## Proteins of paraffin-embedded mouse ileum five weeks after Schistosoma mansoni infection (rows 1–267 of 1071)

Female C57BL/6 mice were infected through the skin with Schistosoma mansoni cercariae, and the terminal ileum was taken five weeks later, around when paired adult worms in the portal veins begin to lay eggs. The tissue was fixed in methanol/DMSO and embedded in paraffin, and proteins extracted from the sections were identified by shotgun mass spectrometry. Some eggs lodge in the intestinal wall and must cross it to reach the gut lumen, which provokes local inflammation.

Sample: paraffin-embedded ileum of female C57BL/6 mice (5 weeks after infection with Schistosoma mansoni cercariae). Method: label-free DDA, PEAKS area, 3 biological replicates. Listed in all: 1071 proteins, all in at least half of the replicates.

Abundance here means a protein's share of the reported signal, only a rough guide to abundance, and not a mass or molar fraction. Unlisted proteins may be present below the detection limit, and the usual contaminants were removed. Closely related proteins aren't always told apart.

1. H4c1 (Histone H4): 7.2%
2. Alb (Albumin): 6.9%
3. Hba-a1 (Alpha globin 1): 4.9%
4. Krt8 (Keratin, type II cytoskeletal 8): 3.8%
5. Actg1 (Actin, cytoplasmic 2): 3.8%
6. Krt19 (Keratin, type I cytoskeletal 19): 2.6%
7. Fabp6 (Gastrotropin): 2.5%
8. H2aj (Histone H2A): 2.4%
9. Hbb-bs (Beta-globin): 1.9%
10. Flna (Filamin alpha): 1.8%
11. Des (Desmin): 1.7%
12. Tagln (Transgelin): 1.1%
13. H2bc4 (Histone H2B type 1-C/E/G): 1.1%
14. Col1a2 (Collagen alpha-2(I) chain): 0.93%
15. Atp5f1b (ATP synthase F(1) complex catalytic subunit beta, mitochondrial): 0.92%
16. Pdia3 (Protein disulfide-isomerase A3): 0.85%
17. Atp5f1a (ATP synthase F(1) complex subunit alpha, mitochondrial): 0.83%
18. Myl6 (Myosin light polypeptide 6): 0.8%
19. Eef1a1 (Elongation factor 1-alpha 1): 0.78%
20. P4hb (Protein disulfide-isomerase): 0.77%
21. Prdx1 (Peroxiredoxin-1): 0.68%
22. Mdh2 (Malate dehydrogenase, mitochondrial): 0.68%
23. Col1a1 (Collagen alpha-1(I) chain): 0.66%
24. Vim (Vimentin): 0.65%
25. Col6a3 (Collagen type VI alpha 3): 0.64%
26. Defa20 (Alpha-defensin 20): 0.64%
27. Lgals4 (Galectin): 0.59%
28. Mylk (Myosin light chain kinase, smooth muscle): 0.58%
29. Hsp90b1 (Endoplasmin): 0.57%
30. Ywhah (14-3-3 protein eta): 0.56%
31. Rps27a (Ubiquitin-ribosomal protein eS31 fusion protein): 0.56%
32. Vil1 (Villin-1): 0.54%
33. Hspa5 (Endoplasmic reticulum chaperone BiP): 0.52%
34. Lgals2 (Galectin-2): 0.51%
35. Hsp90ab1 (Heat shock protein HSP 90-beta): 0.48%
36. Hspa8 (Heat shock cognate 71 kDa protein): 0.47%
37. Myh9 (Myosin-9): 0.42%
38. Cavin2 (Caveolae-associated protein 2): 0.42%
39. Myl9 (Myosin regulatory light polypeptide 9): 0.42%
40. Ppia (Peptidyl-prolyl cis-trans isomerase A): 0.42%
41. Ckb (Creatine kinase B-type): 0.41%
42. Tkt (Transketolase): 0.41%
43. Ywhaz (14-3-3 protein zeta/delta): 0.4%
44. Krt20 (Keratin, type I cytoskeletal 20): 0.39%
45. Txn (Thioredoxin): 0.39%
46. Anxa2 (Annexin A2): 0.38%
47. Eef2 (Elongation factor 2): 0.38%
48. Ldha (L-lactate dehydrogenase A chain): 0.37%
49. Agr2 (Anterior gradient protein 2 homolog): 0.37%
50. Cnn1 (Calponin-1): 0.36%
51. Aldh1b1 (Aldehyde dehydrogenase X, mitochondrial): 0.35%
52. Anxa4 (Annexin A4): 0.35%
53. Anpep (Aminopeptidase N): 0.35%
54. Eno1 (Alpha-enolase): 0.34%
55. Hnrnpa2b1 (Heterogeneous nuclear ribonucleoproteins A2/B1): 0.34%
56. Pfn1 (Profilin-1): 0.33%
57. Defa21 (Alpha-defensin 21): 0.32%
58. Calr (Calreticulin): 0.31%
59. Tpm2 (Tropomyosin beta chain): 0.3%
60. Tf (Serotransferrin): 0.3%
61. Dstn (Destrin): 0.29%
62. H1-5 (Histone H1.5): 0.28%
63. Col6a2 (Collagen alpha-2(VI) chain): 0.28%
64. H1-4 (Histone H1.4): 0.28%
65. Atp1a1 (Sodium/potassium-transporting ATPase subunit alpha-1): 0.27%
66. Cald1 (Caldesmon 1): 0.26%
67. Fabp2 (Fatty acid-binding protein, intestinal): 0.26%
68. Plec (Plectin): 0.26%
69. Hspd1 (60 kDa heat shock protein, mitochondrial): 0.24%
70. Pkm (Pyruvate kinase PKM): 0.24%
71. Rps3 (Small ribosomal subunit protein uS3): 0.24%
72. Tpi1 (Triosephosphate isomerase): 0.24%
73. Cps1 (Carbamoyl-phosphate synthase [ammonia], mitochondrial): 0.23%
74. Oat (Ornithine aminotransferase, mitochondrial): 0.23%
75. Rpl6 (Large ribosomal subunit protein eL6): 0.23%
76. Cdh17 (Cadherin-17): 0.22%
77. Aco2 (Aconitate hydratase, mitochondrial): 0.22%
78. Lmna (Prelamin-A/C): 0.22%
79. Apoa1 (Apolipoprotein A-I): 0.21%
80. Acta2 (Actin, aortic smooth muscle): 0.21%
81. Serpinb1a (Leukocyte elastase inhibitor A): 0.21%
82. Igkc (Immunoglobulin kappa constant): 0.2%
83. Hnrnpa3 (Heterogeneous nuclear ribonucleoprotein A3): 0.2%
84. Hnrnpk (Heterogeneous nuclear ribonucleoprotein K): 0.19%
85. Csrp1 (Cysteine and glycine-rich protein 1): 0.19%
86. Rps18 (Small ribosomal subunit protein uS13): 0.19%
87. Cltc (Clathrin heavy chain 1): 0.18%
88. Myh14 (Myosin-14): 0.18%
89. Ppib (Peptidyl-prolyl cis-trans isomerase B): 0.18%
90. Vcl (Vinculin): 0.18%
91. Tagln2 (Transgelin-2): 0.18%
92. Rps9 (Small ribosomal subunit protein uS4): 0.18%
93. Anxa5 (Annexin A5): 0.18%
94. Mdh1 (Malate dehydrogenase, cytoplasmic): 0.18%
95. Col6a1 (Collagen alpha-1(VI) chain): 0.17%
96. Ywhae (14-3-3 protein epsilon): 0.17%
97. Rpl8 (Large ribosomal subunit protein uL2): 0.17%
98. Mtco2 (Cytochrome c oxidase subunit 2): 0.17%
99. Ncl (Nucleolin): 0.17%
100. Rpl7 (Large ribosomal subunit protein uL30): 0.16%
101. Aldob (Fructose-bisphosphate aldolase B): 0.15%
102. Anxa6 (Annexin A6): 0.15%
103. Fcgbp (Fc fragment of IgG binding protein): 0.15%
104. Rps4x (Small ribosomal subunit protein eS4): 0.15%
105. Cfl1 (Cofilin-1): 0.15%
106. Rpl3 (Large ribosomal subunit protein uL3): 0.15%
107. Rps3a (Small ribosomal subunit protein eS1): 0.15%
108. H1-1 (Histone H1.1): 0.15%
109. Canx (Calnexin): 0.14%
110. Actn4 (Alpha-actinin-4): 0.14%
111. Uqcrfs1 (Cytochrome b-c1 complex subunit Rieske, mitochondrial): 0.14%
112. Rpl13 (Large ribosomal subunit protein eL13): 0.14%
113. Rps26 (Small ribosomal subunit protein eS26): 0.14%
114. Cs (Citrate synthase, mitochondrial): 0.14%
115. Rps16 (Small ribosomal subunit protein uS9): 0.14%
116. Pls1 (Plastin-1): 0.14%
117. Hpx (Hemopexin): 0.14%
118. Pdia4 (Protein disulfide-isomerase A4): 0.14%
119. Krt18 (Keratin, type I cytoskeletal 18): 0.13%
120. Rplp0 (Large ribosomal subunit protein uL10): 0.13%
121. Taldo1 (Transaldolase): 0.13%
122. Cox6b1 (Cytochrome c oxidase subunit 6B1): 0.13%
123. Calm3 (Calmodulin-3): 0.13%
124. Rpl7a (Large ribosomal subunit protein eL8): 0.13%
125. Tln1 (Talin-1): 0.13%
126. Hsp90aa1 (Heat shock protein HSP 90-alpha): 0.13%
127. Gdi2 (Rab GDP dissociation inhibitor beta): 0.13%
128. Lyz1 (Lysozyme C-1): 0.13%
129. Rpl18 (Large ribosomal subunit protein eL18): 0.13%
130. Pdia6 (Protein disulfide-isomerase A6): 0.13%
131. Rps2 (Small ribosomal subunit protein uS5): 0.13%
132. Wdr1 (WD repeat-containing protein 1): 0.12%
133. Vcp (Transitional endoplasmic reticulum ATPase): 0.12%
134. Rps19 (Small ribosomal subunit protein eS19): 0.12%
135. Rpl4 (Large ribosomal subunit protein uL4): 0.12%
136. Epcam (Epithelial cell adhesion molecule): 0.12%
137. Pgk1 (Phosphoglycerate kinase 1): 0.12%
138. Rpsa (Small ribosomal subunit protein uS2): 0.12%
139. Pgm5 (Phosphoglucomutase-like protein 5): 0.12%
140. Hnrnpu (Heterogeneous nuclear ribonucleoprotein U): 0.12%
141. Crip1 (Cysteine-rich protein 1): 0.12%
142. Rps6 (Small ribosomal subunit protein eS6): 0.12%
143. Hmgb1 (High mobility group protein B1): 0.11%
144. Gpi (Glucose-6-phosphate isomerase): 0.11%
145. Prdx2 (Peroxiredoxin-2): 0.11%
146. Hspe1 (10 kDa heat shock protein, mitochondrial): 0.11%
147. Rpn1 (Dolichyl-diphosphooligosaccharide--protein glycosyltransferase subunit 1): 0.11%
148. Rps7 (Small ribosomal subunit protein eS7): 0.11%
149. Itln1 (Intelectin-1a): 0.11%
150. Rps14 (Small ribosomal subunit protein uS11): 0.11%
151. Aldh2 (Aldehyde dehydrogenase, mitochondrial): 0.11%
152. Rrbp1 (Ribosome binding protein 1): 0.11%
153. Serpinc1 (Antithrombin-III): 0.11%
154. Rps13 (Small ribosomal subunit protein uS15): 0.11%
155. Rpl5 (Large ribosomal subunit protein uL18): 0.11%
156. Gsn (Gelsolin): 0.11%
157. Rpl26 (Large ribosomal subunit protein uL24): 0.1%
158. Mttp (Microsomal triglyceride transfer protein large subunit): 0.1%
159. Slc25a5 (ADP/ATP translocase 2): 0.1%
160. Ahnak (AHNAK nucleoprotein): 0.1%
161. Npm1 (Nucleophosmin): 0.1%
162. Rps8 (Small ribosomal subunit protein eS8): 0.1%
163. Rps5 (Small ribosomal subunit protein uS7): 0.1%
164. Tgm2 (Protein-glutamine gamma-glutamyltransferase 2): 0.099%
165. Slc25a3 (Solute carrier family 25 member 3): 0.098%
166. Txndc5 (protein disulfide-isomerase): 0.098%
167. Atp5po (ATP synthase peripheral stalk subunit OSCP, mitochondrial): 0.097%
168. Ezr (Ezrin): 0.097%
169. Rpl31 (Large ribosomal subunit protein eL31): 0.096%
170. Gsto1 (Glutathione S-transferase omega-1): 0.096%
171. Cndp2 (Cytosolic non-specific dipeptidase): 0.096%
172. Myh11 (Myosin-11): 0.096%
173. Hbb-b1 (Hemoglobin subunit beta-1): 0.094%
174. Mvp (Major vault protein): 0.094%
175. Pycard (Apoptosis-associated speck-like protein containing a CARD): 0.093%
176. Rps11 (Small ribosomal subunit protein uS17): 0.091%
177. Hspg2 (Perlecan (heparan sulfate proteoglycan 2)): 0.091%
178. Sptan1 (Spectrin alpha chain, non-erythrocytic 1): 0.091%
179. Nherf1 (Na(+)/H(+) exchange regulatory cofactor NHE-RF1): 0.089%
180. Pgd (6-phosphogluconate dehydrogenase, decarboxylating): 0.089%
181. Sfpq (Splicing factor, proline- and glutamine-rich): 0.088%
182. Rpl28 (Large ribosomal subunit protein eL28): 0.087%
183. Hadh (Hydroxyacyl-coenzyme A dehydrogenase, mitochondrial): 0.086%
184. Atp1b1 (Sodium/potassium-transporting ATPase subunit beta-1): 0.086%
185. Ptma (Prothymosin alpha): 0.085%
186. Coro1c (Coronin-1C): 0.085%
187. Cap1 (Adenylyl cyclase-associated protein 1): 0.084%
188. Cox6c (Cytochrome c oxidase subunit 6C): 0.084%
189. Hspa9 (Stress-70 protein, mitochondrial): 0.083%
190. Hadhb (Trifunctional enzyme subunit beta, mitochondrial): 0.083%
191. Ran (GTP-binding nuclear protein Ran): 0.082%
192. Rps25 (40S ribosomal protein S25): 0.081%
193. Rplp1 (Large ribosomal subunit protein P1): 0.081%
194. Ckmt1 (Creatine kinase U-type, mitochondrial): 0.081%
195. Rpl27a (Large ribosomal subunit protein uL15): 0.08%
196. Cox4i1 (Cytochrome c oxidase subunit 4 isoform 1, mitochondrial): 0.08%
197. Cox5a (Cytochrome c oxidase subunit 5A, mitochondrial): 0.079%
198. Tgfbi (Transforming growth factor-beta-induced protein ig-h3): 0.079%
199. Synm (Synemin): 0.078%
200. Cycs (Cytochrome c, somatic): 0.076%
201. Rpl19 (Ribosomal protein L19): 0.075%
202. Rpl15 (Large ribosomal subunit protein eL15): 0.074%
203. Arhgdia (Rho GDP-dissociation inhibitor 1): 0.073%
204. Pgam1 (Phosphoglycerate mutase 1): 0.073%
205. Pnp (Purine nucleoside phosphorylase): 0.073%
206. Cox5b (Cytochrome c oxidase subunit 5B, mitochondrial): 0.072%
207. Hadha (Trifunctional enzyme subunit alpha, mitochondrial): 0.072%
208. Uba1 (Ubiquitin-like modifier-activating enzyme 1): 0.072%
209. H1-2 (Histone H1.2): 0.071%
210. H1-0 (Histone H1.0): 0.071%
211. Rpl17 (Large ribosomal subunit protein uL22): 0.07%
212. Lum (Lumican): 0.07%
213. Psmd11 (26S proteasome non-ATPase regulatory subunit 11): 0.07%
214. Lmnb1 (Lamin-B1): 0.069%
215. Atp2a2 (Sarcoplasmic/endoplasmic reticulum calcium ATPase 2): 0.069%
216. Reg3b (Regenerating islet-derived protein 3-beta): 0.069%
217. Ogdh (2-oxoglutarate dehydrogenase complex component E1): 0.069%
218. Prpf8 (Pre-mRNA-processing-splicing factor 8): 0.069%, found in 2 of 3
219. Naaladl1 (Aminopeptidase NAALADL1): 0.069%
220. Hnrnpl (Heterogeneous nuclear ribonucleoprotein L): 0.069%
221. Myo1a (Unconventional myosin-Ia): 0.069%
222. Cavin1 (Caveolae-associated protein 1): 0.069%
223. Gstm1 (Glutathione S-transferase Mu 1): 0.069%
224. Tubb5 (Tubulin beta-5 chain): 0.068%
225. Rpl13a (Large ribosomal subunit protein uL13): 0.068%
226. Glud1 (Glutamate dehydrogenase 1, mitochondrial): 0.068%
227. Ces2e (Pyrethroid hydrolase Ces2e): 0.066%
228. Rpl14 (Large ribosomal subunit protein eL14): 0.066%
229. Enpep (Glutamyl aminopeptidase): 0.065%
230. Rps28 (Small ribosomal subunit protein eS28): 0.065%
231. Rplp2 (Large ribosomal subunit protein P2): 0.065%
232. Rpl34 (Large ribosomal subunit protein eL34): 0.065%
233. Rpl10 (Large ribosomal subunit protein uL16): 0.065%
234. Rpl35a (Large ribosomal subunit protein eL33): 0.065%
235. Ywhab (14-3-3 protein beta/alpha): 0.064%
236. Mgam (Maltase-glucoamylase): 0.064%
237. Uqcrc2 (Cytochrome b-c1 complex subunit 2, mitochondrial): 0.064%
238. Idh1 (Isocitrate dehydrogenase [NADP] cytoplasmic): 0.064%
239. Clca1 (Calcium-activated chloride channel regulator 1): 0.063%
240. Slc25a4 (ADP/ATP translocase 1): 0.063%
241. Eef1g (Elongation factor 1-gamma): 0.062%
242. Eif4a1 (Eukaryotic initiation factor 4A-I): 0.062%
243. Lap3 (Cytosol aminopeptidase): 0.062%
244. Atp5f1d (ATP synthase F(1) complex subunit delta, mitochondrial): 0.062%
245. Pzp (Pregnancy zone protein): 0.062%
246. Nme1nme2 (Nucleoside diphosphate kinase): 0.061%
247. Igha (Immunoglobulin heavy constant alpha): 0.061%
248. Aldh9a1 (4-trimethylaminobutyraldehyde dehydrogenase): 0.061%
249. Hyou1 (Hypoxia up-regulated protein 1): 0.061%
250. Coro1a (Coronin-1A): 0.059%
251. Hnrnpm (Heterogeneous nuclear ribonucleoprotein M): 0.059%
252. Ywhaq (14-3-3 protein theta): 0.059%
253. Ndufa4 (Ndufa4 mitochondrial complex associated): 0.058%
254. Zg16 (Zymogen granule membrane protein 16): 0.058%
255. S100a10 (Protein S100-A10): 0.057%
256. Hspb1 (Heat shock protein beta-1): 0.057%
257. Serpinb6 (Serpin B6): 0.056%
258. Rps15 (Small ribosomal subunit protein uS19): 0.056%
259. Uqcrc1 (Cytochrome b-c1 complex subunit 1, mitochondrial): 0.056%
260. Rack1 (Small ribosomal subunit protein RACK1): 0.055%
261. Pa2g4 (Proliferation-associated protein 2G4): 0.055%
262. Maoa (Amine oxidase [flavin-containing] A): 0.054%
263. Gmds (GDP-mannose 4,6 dehydratase): 0.053%
264. Rps20 (Small ribosomal subunit protein uS10): 0.053%
265. Muc2 (Mucin-2): 0.053%
266. Eif3c (Eukaryotic translation initiation factor 3 subunit C): 0.053%
267. Atp5pd (ATP synthase peripheral stalk subunit d, mitochondrial): 0.053%

At this early stage, the most abundant proteins look much like those of ordinary ileum. Epithelial keratins, villin, the ileal bile-acid-binding protein gastrotropin and Paneth-cell alpha-defensin 20 sit alongside smooth-muscle desmin, transgelin and calponin-1. Albumin and globins are prominent because the tissue holds blood.